Equus caballus INHBA Inhibin beta A chain

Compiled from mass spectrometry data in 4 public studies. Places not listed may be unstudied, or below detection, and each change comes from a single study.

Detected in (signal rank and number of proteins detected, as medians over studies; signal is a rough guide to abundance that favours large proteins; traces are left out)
uterine fluid	#89 of 360 (1 study)
conceptus	#500 of 730 (1 study)

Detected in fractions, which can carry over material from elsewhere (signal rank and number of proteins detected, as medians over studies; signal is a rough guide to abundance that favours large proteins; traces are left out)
uterine fluid, extracellular vesicles	#99 of 950 (1 study)
co-culture, culture medium	#110 of 600 (1 study)
myofibroblasts, culture medium	#130 of 610 (1 study)